Title: Protein abundance in human HCC827 lung adenocarcinoma cells [1-259 of 8041]

HCC827 is a human non-small cell lung adenocarcinoma cell line whose growth depends on a constitutively active mutant EGFR. It is therefore highly sensitive to gefitinib, an EGFR tyrosine kinase inhibitor. These are untreated parental cells grown in standard serum-containing medium, profiled as whole cells.

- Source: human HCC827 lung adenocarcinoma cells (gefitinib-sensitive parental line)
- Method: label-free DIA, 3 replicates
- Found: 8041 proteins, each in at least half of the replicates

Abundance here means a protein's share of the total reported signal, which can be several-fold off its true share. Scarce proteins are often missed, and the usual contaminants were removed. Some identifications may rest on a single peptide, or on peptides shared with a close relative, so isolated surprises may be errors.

1. ACTB, Actin, cytoplasmic 1 | 11000 ppm
2. EEF1A1, Elongation factor 1-alpha 1 | 11000 ppm
3. H2BC12/H2BC12L/H2BC5/…, Histone H2B type 1-K | 11000 ppm
4. H4C1, Histone H4 | 11000 ppm
5. H2AC11/H2AC7/H2AC20/…, Histone H2A type 1 | 9400 ppm
6. H2AX, Histone H2AX | 8900 ppm
7. GAPDH, Glyceraldehyde-3-phosphate dehydrogenase | 7200 ppm
8. H3-7, Histone H3-7 | 6600 ppm
9. TPI1, Triosephosphate isomerase | 6500 ppm
10. PGK1, Phosphoglycerate kinase 1 | 6500 ppm
11. PKM, Pyruvate kinase PKM | 6400 ppm
12. KRT7, Keratin, type II cytoskeletal 7 | 6100 ppm
13. ENO1, Alpha-enolase | 6000 ppm
14. LGALS3BP, Galectin-3-binding protein | 6000 ppm
15. TUBA4A, Tubulin alpha-4A chain | 5200 ppm
16. TUBB, Tubulin beta chain | 5200 ppm
17. ALDOA, Fructose-bisphosphate aldolase A | 5100 ppm
18. MT2A, Metallothionein-2 | 4900 ppm
19. HSP90AA1, Heat shock protein HSP 90-alpha | 4700 ppm
20. HSPA8, Heat shock cognate 71 kDa protein | 4400 ppm
21. HSPD1, 60 kDa heat shock protein, mitochondrial | 4300 ppm
22. ANXA2, Annexin A2 | 3900 ppm
23. KRT8, Keratin, type II cytoskeletal 8 | 3700 ppm
24. TUBA1C, Tubulin alpha-1C chain | 3700 ppm
25. SOD2, Superoxide dismutase [Mn], mitochondrial | 3600 ppm
26. NPM1, Nucleophosmin | 3500 ppm
27. RPS6, Small ribosomal subunit protein eS6 | 3400 ppm
28. PPIA, Peptidyl-prolyl cis-trans isomerase A | 3300 ppm
29. PSMB4, Proteasome subunit beta type-4 | 3200 ppm
30. ANXA1, Annexin A1 | 3100 ppm
31. H3C1/H3C15, Histone H3.1 | 3100 ppm
32. KPNB1, Importin subunit beta-1 | 3000 ppm
33. TUBB6, Tubulin beta-6 chain | 2900 ppm
34. GSTP1, Glutathione S-transferase P | 2900 ppm
35. RPS18, Small ribosomal subunit protein uS13 | 2800 ppm
36. LDHA, L-lactate dehydrogenase A chain | 2700 ppm
37. RPLP1, Large ribosomal subunit protein P1 | 2700 ppm
38. EEF1A2, Elongation factor 1-alpha 2 | 2600 ppm
39. TUBB3, Tubulin beta-3 chain | 2600 ppm
40. YWHAE, 14-3-3 protein epsilon | 2600 ppm
41. PSME2, Proteasome activator complex subunit 2 | 2500 ppm
42. MYH9, Myosin-9 | 2500 ppm
43. PFN1, Profilin-1 | 2500 ppm
44. PSMA4, Proteasome subunit alpha type-4 | 2400 ppm
45. KRT18, Keratin, type I cytoskeletal 18 | 2400 ppm
46. NCL, Nucleolin | 2300 ppm
47. HSPA5, Endoplasmic reticulum chaperone BiP | 2200 ppm
48. LDHB, L-lactate dehydrogenase B chain | 2100 ppm
49. EEF2, Elongation factor 2 | 2100 ppm
50. S100A11, Protein S100-A11 | 2100 ppm
51. PRDX1, Peroxiredoxin-1 | 2100 ppm
52. HSP90AB1, Heat shock protein HSP 90-beta | 2000 ppm
53. S100A6, Protein S100-A6 | 2000 ppm
54. MDH2, Malate dehydrogenase, mitochondrial | 2000 ppm
55. SLC25A5, ADP/ATP translocase 2 | 2000 ppm
56. MIF, Macrophage migration inhibitory factor | 2000 ppm
57. EEF1G, Elongation factor 1-gamma | 2000 ppm
58. FASN, Fatty acid synthase | 1900 ppm
59. EIF4A1, Eukaryotic initiation factor 4A-I | 1900 ppm
60. RHOC, Rho-related GTP-binding protein RhoC | 1900 ppm
61. PTBP1, Polypyrimidine tract-binding protein 1 | 1800 ppm
62. MYL12A, Myosin regulatory light chain 12A | 1800 ppm
63. PDIA6, Protein disulfide-isomerase A6 | 1800 ppm
64. HSPE1, 10 kDa heat shock protein, mitochondrial | 1800 ppm
65. TKT, Transketolase | 1800 ppm
66. HNRNPK, Heterogeneous nuclear ribonucleoprotein K | 1800 ppm
67. CALR, Calreticulin | 1800 ppm
68. PDIA4, Protein disulfide-isomerase A4 | 1800 ppm
69. TLN1, Talin-1 | 1700 ppm
70. ARF1, ADP-ribosylation factor 1 | 1700 ppm
71. SET, Protein SET | 1700 ppm
72. LMNA, Prelamin-A/C | 1700 ppm
73. HNRNPA1L2, Heterogeneous nuclear ribonucleoprotein A1-like 2 | 1600 ppm
74. FLNA, Filamin-A | 1600 ppm
75. YWHAZ, 14-3-3 protein zeta/delta | 1600 ppm
76. CLIC1, Chloride intracellular channel protein 1 | 1500 ppm
77. EGFR, Epidermal growth factor receptor | 1500 ppm
78. HSP90B1, Endoplasmin | 1500 ppm
79. MEMO1, Protein MEMO1 | 1500 ppm
80. RPLP0, Large ribosomal subunit protein uL10 | 1400 ppm
81. CALM1/CALM2/CALM3, Calmodulin-1 | 1400 ppm
82. CFL1, Cofilin-1 | 1400 ppm
83. HNRNPA1, Heterogeneous nuclear ribonucleoprotein A1 | 1400 ppm
84. RPS6KA3, Ribosomal protein S6 kinase alpha-3 | 1400 ppm
85. RPS7, Small ribosomal subunit protein eS7 | 1400 ppm
86. TUBB4A, Tubulin beta-4A chain | 1400 ppm
87. KTN1, Kinectin | 1400 ppm
88. PPAT, Amidophosphoribosyltransferase | 1400 ppm
89. NME1, Nucleoside diphosphate kinase A | 1400 ppm
90. PIP4K2C, Phosphatidylinositol 5-phosphate 4-kinase type-2 gamma | 1400 ppm
91. ANXA5, Annexin A5 | 1400 ppm
92. NOL11, Nucleolar protein 11 | 1300 ppm
93. RPS5, Small ribosomal subunit protein uS7 | 1300 ppm
94. RPLP2, Large ribosomal subunit protein P2 | 1300 ppm
95. RPL7, Large ribosomal subunit protein uL30 | 1300 ppm
96. TBL3, Transducin beta-like protein 3 | 1300 ppm
97. TXN, Thioredoxin | 1300 ppm
98. RPL12, Large ribosomal subunit protein uL11 | 1300 ppm
99. AK1, Adenylate kinase isoenzyme 1 | 1300 ppm
100. MAT2A, S-adenosylmethionine synthase isoform type-2 | 1300 ppm
101. SLC3A2, Amino acid transporter heavy chain SLC3A2 | 1300 ppm
102. HNRNPH1, Heterogeneous nuclear ribonucleoprotein H | 1300 ppm
103. H1-5, Histone H1.5 | 1200 ppm
104. KRT19, Keratin, type I cytoskeletal 19 | 1200 ppm
105. CANT1, Soluble calcium-activated nucleotidase 1 | 1200 ppm
106. TM9SF1, Transmembrane 9 superfamily member 1 | 1200 ppm
107. BRMS1L, Breast cancer metastasis-suppressor 1-like protein | 1200 ppm
108. HNRNPA2B1, Heterogeneous nuclear ribonucleoproteins A2/B1 | 1200 ppm
109. H1-4, Histone H1.4 | 1200 ppm
110. H2BC26, Histone H2B type 3-B | 1200 ppm
111. RAN, GTP-binding nuclear protein Ran | 1200 ppm
112. GPI, Glucose-6-phosphate isomerase | 1100 ppm
113. YWHAQ, 14-3-3 protein theta | 1100 ppm
114. RPL6, Large ribosomal subunit protein eL6 | 1100 ppm
115. FLNB, Filamin-B | 1100 ppm
116. TUBB4B, Tubulin beta-4B chain | 1100 ppm
117. RPS8, Small ribosomal subunit protein eS8 | 1100 ppm
118. UFSP2, Ufm1-specific protease 2 | 1100 ppm
119. DCTN1, Dynactin subunit 1 | 1100 ppm
120. RPS2, Small ribosomal subunit protein uS5 | 1100 ppm
121. EIF5A, Eukaryotic translation initiation factor 5A-1 | 1100 ppm
122. ATP5F1B, ATP synthase F(1) complex subunit beta, mitochondrial | 1100 ppm
123. GARS1, Glycine--tRNA ligase | 1100 ppm
124. RPL29, Large ribosomal subunit protein eL29 | 1100 ppm
125. AIMP2, Aminoacyl tRNA synthase complex-interacting multifunctional protein 2 | 1100 ppm
126. PRDX6, Peroxiredoxin-6 | 1000 ppm
127. DYNC1H1, Cytoplasmic dynein 1 heavy chain 1 | 1000 ppm
128. CAND1, Cullin-associated NEDD8-dissociated protein 1 | 1000 ppm
129. RPS11, Small ribosomal subunit protein uS17 | 1000 ppm
130. EIF4A3, Eukaryotic initiation factor 4A-III | 1000 ppm
131. SEC63, Translocation protein SEC63 homolog | 1000 ppm
132. RPS3A, Small ribosomal subunit protein eS1 | 1000 ppm
133. PSMD11, 26S proteasome non-ATPase regulatory subunit 11 | 990 ppm
134. RPL32, Large ribosomal subunit protein eL32 | 990 ppm
135. RPL18, Large ribosomal subunit protein eL18 | 980 ppm
136. REPS1, RalBP1-associated Eps domain-containing protein 1 | 980 ppm
137. RPSA, Small ribosomal subunit protein uS2 | 970 ppm
138. CCT2, T-complex protein 1 subunit beta | 960 ppm
139. HSPA4, Heat shock 70 kDa protein 4 | 950 ppm
140. LEMD3, Inner nuclear membrane protein Man1 | 950 ppm
141. HCFC1, Host cell factor 1 | 940 ppm
142. NME2, Nucleoside diphosphate kinase B | 930 ppm
143. RPL7A, Large ribosomal subunit protein eL8 | 920 ppm
144. CCT4, T-complex protein 1 subunit delta | 920 ppm
145. HNRNPC, Heterogeneous nuclear ribonucleoproteins C1/C2 | 920 ppm
146. CCT6A, T-complex protein 1 subunit zeta | 920 ppm
147. ALDH16A1, Aldehyde dehydrogenase family 16 member A1 | 920 ppm
148. RPL4, Large ribosomal subunit protein uL4 | 910 ppm
149. STIM1, Stromal interaction molecule 1 | 900 ppm
150. RPS27A, Ubiquitin-ribosomal protein eS31 fusion protein | 890 ppm
151. PABPC4, Polyadenylate-binding protein 4 | 890 ppm
152. ACTN1, Alpha-actinin-1 | 880 ppm
153. ACTN4, Alpha-actinin-4 | 880 ppm
154. WASL, Actin nucleation-promoting factor WASL | 880 ppm
155. RPL13, Large ribosomal subunit protein eL13 | 880 ppm
156. FECH, Ferrochelatase, mitochondrial | 880 ppm
157. PPP2R1A, Serine/threonine-protein phosphatase 2A 65 kDa regulatory subunit A alpha isoform | 870 ppm
158. NAMPT, Nicotinamide phosphoribosyltransferase | 860 ppm
159. TRIM25, E3 ubiquitin/ISG15 ligase TRIM25 | 860 ppm
160. HNRNPU, Heterogeneous nuclear ribonucleoprotein U | 860 ppm
161. ACTG2, Actin, gamma-enteric smooth muscle | 860 ppm
162. P4HB, Protein disulfide-isomerase | 860 ppm
163. HMGB1, High mobility group protein B1 | 850 ppm
164. USP14, Ubiquitin carboxyl-terminal hydrolase 14 | 850 ppm
165. FAU, Ubiquitin-like FUBI-ribosomal protein eS30 fusion protein | 850 ppm
166. FABP5, Fatty acid-binding protein 5 | 850 ppm
167. PCBP2, Poly(rC)-binding protein 2 | 840 ppm
168. PRMT1, Protein arginine N-methyltransferase 1 | 830 ppm
169. CLIP1, CAP-Gly domain-containing linker protein 1 | 830 ppm
170. NACA, Nascent polypeptide-associated complex subunit alpha, muscle-specific form | 830 ppm
171. CCT3, T-complex protein 1 subunit gamma | 820 ppm
172. SND1, Staphylococcal nuclease domain-containing protein 1 | 810 ppm
173. AP3D1, AP-3 complex subunit delta-1 | 800 ppm
174. S100A10, Protein S100-A10 | 800 ppm
175. PDIA3, Protein disulfide-isomerase A3 | 800 ppm
176. NASP, Nuclear autoantigenic sperm protein | 800 ppm
177. ATP5F1A, ATP synthase F(1) complex subunit alpha, mitochondrial | 790 ppm
178. XPO1, Exportin-1 | 790 ppm
179. HSPA9, Stress-70 protein, mitochondrial | 790 ppm
180. RPL22, Large ribosomal subunit protein eL22 | 780 ppm
181. LARP1, La-related protein 1 | 780 ppm
182. VAPA, Vesicle-associated membrane protein-associated protein A | 780 ppm
183. HSPA1L, Heat shock 70 kDa protein 1-like | 780 ppm
184. MYL6B, Myosin light chain 6B | 770 ppm
185. HSPB1, Heat shock protein beta-1 | 770 ppm
186. PRPF6, Pre-mRNA-processing factor 6 | 770 ppm
187. RPL14, Large ribosomal subunit protein eL14 | 770 ppm
188. HNRNPM, Heterogeneous nuclear ribonucleoprotein M | 770 ppm
189. TMSB10, Thymosin beta-10 | 760 ppm
190. ERO1A, ERO1-like protein alpha | 760 ppm
191. TUFM, Elongation factor Tu, mitochondrial | 760 ppm
192. CASK, Peripheral plasma membrane protein CASK | 760 ppm
193. TAGLN2, Transgelin-2 | 760 ppm
194. SYNCRIP, Heterogeneous nuclear ribonucleoprotein Q | 750 ppm
195. HNRNPA3, Heterogeneous nuclear ribonucleoprotein A3 | 750 ppm
196. PSME1, Proteasome activator complex subunit 1 | 740 ppm
197. HMGB2, High mobility group protein B2 | 740 ppm
198. PLS3, Plastin-3 | 740 ppm
199. PCBP1, Poly(rC)-binding protein 1 | 740 ppm
200. ACSL4, Long-chain-fatty-acid--CoA ligase 4 | 740 ppm
201. PDE4DIP, Myomegalin | 730 ppm
202. VCP, Transitional endoplasmic reticulum ATPase | 730 ppm
203. DOCK6, Dedicator of cytokinesis protein 6 | 720 ppm
204. RPL30, Large ribosomal subunit protein eL30 | 720 ppm
205. AHCY, Adenosylhomocysteinase | 710 ppm
206. NAA15, N-alpha-acetyltransferase 15, NatA auxiliary subunit | 710 ppm
207. HNRNPD, Heterogeneous nuclear ribonucleoprotein D0 | 710 ppm
208. XRCC6, X-ray repair cross-complementing protein 6 | 700 ppm
209. RPL9, Large ribosomal subunit protein uL6 | 700 ppm
210. EXOC8, Exocyst complex component 8 | 700 ppm
211. NONO, Non-POU domain-containing octamer-binding protein | 700 ppm
212. PPP4C, Serine/threonine-protein phosphatase 4 catalytic subunit | 690 ppm
213. VDAC2, Non-selective voltage-gated ion channel VDAC2 | 690 ppm
214. ANP32B, Acidic leucine-rich nuclear phosphoprotein 32 family member B | 690 ppm
215. RPL23A, Large ribosomal subunit protein uL23 | 680 ppm
216. VDAC1, Non-selective voltage-gated ion channel VDAC1 | 680 ppm
217. RPS12, Small ribosomal subunit protein eS12 | 680 ppm
218. ETFA, Electron transfer flavoprotein subunit alpha, mitochondrial | 680 ppm
219. MAPRE1, Microtubule-associated protein RP/EB family member 1 | 680 ppm
220. ISYNA1, Inositol-3-phosphate synthase 1 | 670 ppm
221. HLA-A, HLA class I histocompatibility antigen, A alpha chain | 670 ppm
222. SFPQ, Splicing factor, proline- and glutamine-rich | 670 ppm
223. CEBPZ, CCAAT/enhancer-binding protein zeta | 670 ppm
224. PALM2AKAP2, PALM2-AKAP2 fusion protein | 660 ppm
225. RACK1, Small ribosomal subunit protein RACK1 | 660 ppm
226. EPRS1, Bifunctional glutamate/proline--tRNA ligase | 650 ppm
227. RPL11, Large ribosomal subunit protein uL5 | 650 ppm
228. RPL24, Large ribosomal subunit protein eL24 | 650 ppm
229. NOL6, Nucleolar protein 6 | 650 ppm
230. PNP, Purine nucleoside phosphorylase | 650 ppm
231. NPEPL1, Probable aminopeptidase NPEPL1 | 640 ppm
232. ZNG1A, Zinc-regulated GTPase metalloprotein activator 1A | 640 ppm
233. MTHFD1, C-1-tetrahydrofolate synthase, cytoplasmic | 640 ppm
234. SERBP1, SERPINE1 mRNA-binding protein 1 | 640 ppm
235. MKI67, Proliferation marker protein Ki-67 | 640 ppm
236. ANXA3, Annexin A3 | 640 ppm
237. ARHGAP18, Rho GTPase-activating protein 18 | 640 ppm
238. LMAN2, Vesicular integral-membrane protein VIP36 | 630 ppm
239. STMN1, Stathmin | 630 ppm
240. PGAM1, Phosphoglycerate mutase 1 | 630 ppm
241. CTNNA1, Catenin alpha-1 | 630 ppm
242. RPS4X, Small ribosomal subunit protein eS4, X isoform | 630 ppm
243. DIDO1, Death-inducer obliterator 1 | 630 ppm
244. DSP, Desmoplakin | 620 ppm
245. RPS28, Small ribosomal subunit protein eS28 | 620 ppm
246. PSAP, Prosaposin | 620 ppm
247. PTPN12, Tyrosine-protein phosphatase non-receptor type 12 | 620 ppm
248. LCP1, Plastin-2 | 620 ppm
249. TRIM28, Transcription intermediary factor 1-beta | 620 ppm
250. RPL21, Large ribosomal subunit protein eL21 | 620 ppm
251. ACADVL, Very long-chain specific acyl-CoA dehydrogenase, mitochondrial | 620 ppm
252. ANXA8, Annexin A8 | 610 ppm
253. RPL27, Large ribosomal subunit protein eL27 | 610 ppm
254. ATP5F1C, ATP synthase F(1) complex subunit gamma, mitochondrial | 610 ppm
255. DLD, Dihydrolipoyl dehydrogenase, mitochondrial | 610 ppm
256. RPS3, Small ribosomal subunit protein uS3 | 610 ppm
257. MYL6, Myosin light polypeptide 6 | 610 ppm
258. RPL10A, Large ribosomal subunit protein uL1 | 610 ppm
259. MCM6, DNA replication licensing factor MCM6 | 610 ppm

Glycolytic enzymes (GAPDH, TPI1, PGK1, PKM, ENO1, ALDOA), histones, actin, tubulins and chaperones dominate the top of the list, as expected for a fast-growing cultured line. The simple-epithelium keratins KRT7, KRT8 and KRT18 rank high, consistent with the line's adenocarcinoma origin.